**Gallus gallus IARS (Isoleucyl-tRNA synthetase)**

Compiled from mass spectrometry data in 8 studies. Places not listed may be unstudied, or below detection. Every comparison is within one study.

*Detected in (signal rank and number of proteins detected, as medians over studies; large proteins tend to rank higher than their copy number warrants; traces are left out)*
- bursa of Fabricius (Gallus gallus with Reticuloendotheliosis virus)	#190 of 5600 (1 study)
- DT40 cells	#310 of 5100 (2 studies, 270 to 350)
- embryonic fibroblasts	#240 of 2300 (1 study)
- chondrogenic micromass culture	#620 of 5900 (1 study)
- midbrain	#650 of 5800 (1 study)
- brain	#930 of 6300 (1 study)
- liver	#940 of 5300 (1 study)

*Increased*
- chondrogenic micromass cultures from chicken embryonic limb bud chondroprogenitor cells | day 15 vs day 1 of chondrogenic culture | 1.7-fold (n=3)